## L3hypdh (Trans-L-3-hydroxyproline dehydratase) in Mus musculus

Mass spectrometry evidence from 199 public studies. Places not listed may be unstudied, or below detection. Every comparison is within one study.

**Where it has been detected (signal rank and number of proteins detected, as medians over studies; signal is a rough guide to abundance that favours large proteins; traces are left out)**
* pelvis — no. 480 of 6100 (1 study)
* calvaria — no. 430 of 4600 (1 study)
* forearm bone — no. 540 of 6400 (1 study)
* gonadal adipose tissue — no. 810 of 6400 (1 study)
* femur — no. 880 of 6200 (1 study)
* subcutaneous white adipose tissue — no. 900 of 6100 (3 studies, 860 to 2300)
* cortical astrocytes — no. 1100 of 6500 (1 study)
* subcutaneous adipose tissue — no. 1300 of 6200 (2 studies, 970 to 1600)
* right atrium — no. 1200 of 5500 (2 studies, 880 to 1500)
* left atrium — no. 1300 of 5300 (2 studies, 1000 to 1500)
* adipose tissue — no. 1400 of 6500 (1 study)
* brown adipose tissue — no. 1200 of 4500 (10 studies, middle half 1000 to 1500)
* reprogrammed hepatocytes — no. 1200 of 3800 (1 study)
* visceral adipose tissue — no. 1500 of 6300 (2 studies, 1200 to 1800)
* blood progenitor cells — no. 1800 of 8300 (1 study)
* epididymal white adipose tissue — no. 1400 of 4800 (5 studies, 970 to 2300)
* cerebrospinal fluid — no. 1200 of 2800 (1 study)
* thoracic aorta — no. 2000 of 7900 (1 study)
* kidney — no. 1700 of 5800 (20 studies, middle half 1500 to 2300)
* nucleus pulposus — no. 1500 of 4300 (1 study)
* Hepa 1-6 cells — no. 1800 of 6100 (2 studies, 1000 to 2600)
* lung fibroblasts — no. 2200 of 7100 (1 study)
* hepatocytes — no. 2400 of 7600 (3 studies, 2000 to 3800)
* right ventricle — no. 1900 of 4900 (3 studies, 1400 to 2700)
* liver — no. 2000 of 5100 (72 studies, middle half 1700 to 2300)
* B16-F10 cells — no. 2500 of 7400 (1 study)
* bone marrow — no. 2600 of 7600 (2 studies, 1800 to 3300)
* left ventricle — no. 2100 of 4900 (4 studies, 1400 to 2800)
* ovary — no. 2500 of 6900 (2 studies, 2400 to 2600)
* cancer-associated fibroblasts — no. 2300 of 5500 (1 study)
* tenocytes — no. 2400 of 6200 (1 study)
* cortico-hippocampal neurons — no. 1900 of 4000 (1 study)
* kidney (Mus musculus with Mouse kidney parvovirus) — no. 1400 of 2100 (1 study)
* aorta — no. 2200 of 4600 (2 studies, 1900 to 2400)
* MH22a cells — no. 2600 of 6300 (1 study)
* neural stem cells — no. 2100 of 4000 (1 study)
* alveolar type 2 cells — no. 2000 of 3700 (1 study)
* skin fibroblasts — no. 2400 of 5400 (1 study)
* large intestine — no. 2800 of 7300 (1 study)
* blood plasma — no. 1600 of 2400 (1 study)
* fibroblasts — no. 3000 of 7900 (1 study)
* heart left ventricle — no. 2400 of 5000 (3 studies, 2100 to 2900)
* LLC cells — no. 2600 of 5500 (1 study)
* NIH-3T3 cells — no. 2500 of 4900 (7 studies, 1400 to 3400)
* lung — no. 3000 of 7000 (9 studies, middle half 2800 to 3700)
* heart — no. 2500 of 4500 (18 studies, middle half 2100 to 2700)
* NSC-34 cells — no. 2900 of 6300 (1 study)
* skin — no. 2800 of 5500 (2 studies, 1800 to 3800)
* 3T3-L1 adipocytes — no. 2000 of 3000 (1 study)
* mammary xenograft tumor (Homo sapiens with Mus musculus) — no. 3400 of 8100 (1 study)
* pancreas — no. 3500 of 7900 (1 study)
* pericytes — no. 2800 of 5000 (1 study)
* spinal cord stem cell cultures — no. 3500 of 7700 (1 study)
* stomach — no. 3600 of 7700 (3 studies, 3000 to 4400)
* diaphragm — no. 3200 of 6100 (1 study)
* glomerulus — no. 3500 of 7200 (2 studies, 2500 to 4600)
* ML-1 cells — no. 3600 of 7100 (1 study)
* kidney tubules — no. 3300 of 6100 (2 studies, 3200 to 3400)
* gonadal white adipocytes — no. 3700 of 7600 (1 study)
* paw skin — no. 3600 of 6900 (2 studies, 3400 to 3700)
* skeletal muscle — no. 3500 of 6500 (3 studies, 1600 to 4300)
* calvarial osteoblasts — no. 3000 of 4800 (1 study)
* N9 microglia — no. 3500 of 6300 (1 study)
* retina — no. 3400 of 5800 (1 study)
* small intestine — no. 3200 of 5200 (1 study)
* glomeruli — no. 4500 of 9700 (1 study)
* embryonic fibroblasts — no. 3700 of 6700 (5 studies, 2200 to 5100)
* spinal cord neural stem cells — no. 3300 of 5400 (1 study)
* sciatic nerve — no. 3900 of 7000 (3 studies, 3500 to 4200)
* AML12 cells — no. 3600 of 5800 (2 studies, 2700 to 4500)
* iKras PDAC cells — no. 3500 of 5100 (1 study)
* embryo head — no. 4300 of 7400 (1 study)
* LM3 cells — no. 3800 of 5800 (1 study)
* spleen — no. 4600 of 8200 (4 studies, 2200 to 5100)
* primary myoblasts — no. 3900 of 6000 (1 study)
* B16 cells — no. 3800 of 5600 (1 study)
* lung tumor — no. 3900 of 5500 (1 study)
* CD8+ T cells — no. 4700 of 7700 (1 study)
* cerebral cortex — no. 4400 of 6800 (1 study)
* peritoneal macrophages — no. 4600 of 6800 (1 study)
* podocytes — no. 4900 of 7400 (1 study)
* brain — no. 4900 of 7400 (3 studies, 3400 to 5700)
* hippocampus — no. 4800 of 6800 (1 study)
* testis — no. 5400 of 8600 (3 studies, 4400 to 5800)
* BV-2 cells — no. 5500 of 8100 (1 study)

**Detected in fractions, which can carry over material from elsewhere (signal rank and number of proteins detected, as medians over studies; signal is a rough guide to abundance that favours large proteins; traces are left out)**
* liver, cytoplasm — no. 1700 of 6600 (1 study)

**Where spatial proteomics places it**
* cytoplasm — liver

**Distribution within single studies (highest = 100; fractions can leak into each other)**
* liver 100, kidney 94, brain 33
* liver 100, kidney 83, brain 31
* gonadal adipose tissue 100, subcutaneous white adipose tissue 91, kidney 58, skeletal muscle 40, down to brain 9

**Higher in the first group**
* mouse embryonic fibroblasts and early iPSC colonies during reprogramming with Yamanaka factors | day 3 vs day 0 of reprogramming, CYLD-deficient | 3.4-fold (n=3)
* mouse CCE embryonic stem cells | Lsd1 knockout vs wild type | 2.7-fold (n=4)
* cytoplasmic fraction of livers from 3-month-old C57BL/6 mice | hepatocyte-specific Atg7 knockout vs control | 1.6-fold
* cytoplasmic fraction of livers from 3-month-old C57BL/6 mice | hepatocyte Atg7 knockout with p62 S351A vs control | 1.5-fold
* quiescent primary lung fibroblasts from mice, grown to confluence in culture | 450 mOsm/l medium vs 350 mOsm/l control, both at 37 °C | 1.3-fold (n=2)
* allograft tumors of mouse melanoma cells grown in C57BL/6 mice | Ndufs4 knockout vs non-targeting control | 1.3-fold (n=4)
* subcutaneous white adipose tissue of adult male C57BL/6 mice | high-fat diet in low responders vs control diet | 1.6-fold (n=5)

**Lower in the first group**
* secreted proteins in concentrated culture supernatant of mouse 9091 pancreatic cancer cells | trametinib plus nintedanib (3 days) vs untreated | 5.7-fold (n=3)
* secreted proteins in concentrated culture supernatant of mouse 9091 pancreatic cancer cells | trametinib plus nintedanib (7 days) vs untreated | 6-fold (n=3)
* mouse embryonic fibroblasts and early iPSC colonies during reprogramming with Yamanaka factors | CYLD-deficient vs wild-type, day 4 of reprogramming | 1.5-fold (n=3)
* mouse CCE embryonic stem cells | wild-type LSD1 rescue vs Lsd1 knockout | 2.8-fold (n=4)
* mouse CCE embryonic stem cells | catalytic-mutant LSD1 (A540E/K662A) rescue vs Lsd1 knockout | 2.8-fold (n=4)
* epididymal visceral white adipose tissue of mice | 8 weeks high-fat diet vs 8 weeks regular chow | 2.7-fold (n=5)
* epididymal visceral white adipose tissue of mice | 4 weeks high-fat diet then 4 weeks chow vs 8 weeks regular chow | 4.2-fold (n=5)
* mouse Hepa1-6 hepatoma cells | 6-AN/Cys@ZIF-8 (24 h) vs untreated | 2.8-fold (n=4)
* liver of C57BL/6N-background mice | Apc/Smad4 intestinal cancer cachexia vs wild-type littermates, females | 1.9-fold (n=2)
* liver of male C57BL/6 mice | CCl4 vs olive oil control | 1.3-fold (n=3)
* livers of adult female mice after 24 h fasting | hepatocyte Tsc1 knockout with RagA GTP vs wild type | 1.4-fold (n=4)
* mouse NIH-3T3 fibroblasts | valinomycin vs vehicle | quantified only in DMSO control (n=3)
* paw skin (dermis and epidermis) of C57BL/6J mice | 14-week-old vs 4-week-old females | 1.6-fold (n=4)
* cultured NG2-positive pericytes from mouse skin | siRNA knockdown vs negative control siRNA | 1.7-fold (n=3)
* right ventricle of adult mice | high-fat diet, L-NAME and chronic hypoxia vs standard chow diet | 1.7-fold (n=4)
* sorted male germ cells from mouse testis | zygotene vs leptotene spermatocytes | quantified only in Leptotene (n=3)

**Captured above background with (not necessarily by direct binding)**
* benzonase-treated chromatin immunoprecipitates from formaldehyde-crosslinked liver of C57BL/6N mice | PROX1 pull-down vs IgG control, with benzonase | quantified only in PROX1 (n=4)
* benzonase-treated chromatin immunoprecipitates from formaldehyde-crosslinked liver of C57BL/6N mice | BMAL1 pull-down vs IgG control, with benzonase | quantified only in BMAL1 (n=4)

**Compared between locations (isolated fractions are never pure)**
* Mus musculus | kidney vs brain | 2.8-fold higher (n=2)
* Mus musculus | kidney vs brain | 2.6-fold higher (n=2)
* heart tissue of mice | left atrium vs left ventricle | 1.6-fold higher (n=3)
* Mus musculus | liver vs brain | 3-fold higher (n=2)
* Mus musculus | liver vs brain | 3.2-fold higher (n=2)
* heart tissue of mice | right atrium vs right ventricle | 1.8-fold higher (n=3)